## ctps-1, CTP synthase in Caenorhabditis elegans [G5EC98]

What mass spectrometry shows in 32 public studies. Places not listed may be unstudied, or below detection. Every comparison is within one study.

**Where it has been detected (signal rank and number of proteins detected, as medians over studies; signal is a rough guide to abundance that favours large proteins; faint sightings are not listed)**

whole worm | no. 120 of 1400 (1 study)
embryo | no. 310 of 1900 (1 study)
whole animal | no. 500 of 4700 (4 studies, 320 to 510)
larva | no. 450 of 3300 (1 study)
whole body | no. 560 of 4900 (6 studies, 240 to 1300)
whole organism | no. 610 of 4100 (6 studies, 380 to 950)
young adult | no. 550 of 3000 (4 studies, 400 to 630)
dauer larva | no. 610 of 3100 (1 study)
gonad | no. 570 of 2500 (1 study)
adult worm | no. 550 of 2100 (1 study)
L4 larva | no. 510 of 1700 (1 study)
intestine | no. 620 of 2100 (1 study)
germline | no. 400 of 720 (1 study)

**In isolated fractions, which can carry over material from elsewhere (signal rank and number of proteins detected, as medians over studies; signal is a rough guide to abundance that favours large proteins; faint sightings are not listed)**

whole animal, insoluble fraction | no. 340 of 3900 (1 study)
whole-animal lysate, insoluble fraction | no. 650 of 2700 (1 study)
whole-animal lysate, soluble fraction | no. 810 of 4000 (1 study)

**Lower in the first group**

adult day 10 vs adult day 1, in single whole adult Caenorhabditis elegans worms: 1.7x (n=10)
adult day 5 vs adult day 1, in single whole adult Caenorhabditis elegans worms: 2x (n=11)
UV-B (60 mJ/cm2, 6 h) vs mock treatment, in whole L1 larvae of Caenorhabditis elegans (wild type N2): 2x (n=5)
UV-B (60 mJ/cm2, 6 h) vs mock treatment, in whole L1 larvae of Caenorhabditis elegans lin-52(n771) mutants: 1.7x (n=5)
day 6 vs day 0, wild type, in insoluble protein aggregates from Caenorhabditis elegans: 2.9x (n=3)
day 15 vs day 1 of adulthood, wild type, in whole adult C. elegans worms: 2.1x (n=4)

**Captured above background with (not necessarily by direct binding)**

MSTR-1::TurboID pull-down vs wild-type N2 (no TurboID), in streptavidin pull-downs from L4-stage Caenorhabditis elegans worms grown on OP50 with biotin at 25 C: 7x (n=3)
TurboID::PRG-1 pull-down vs TurboID::PIE-1 3'UTR control, in TurboID proximity-labelling pull-downs from adult Caenorhabditis elegans: 2.9x (n=3)

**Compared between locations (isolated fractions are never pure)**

gonad vs intestine, tissue pooled from five worms, in Caenorhabditis elegans: 1.7x higher (n=4)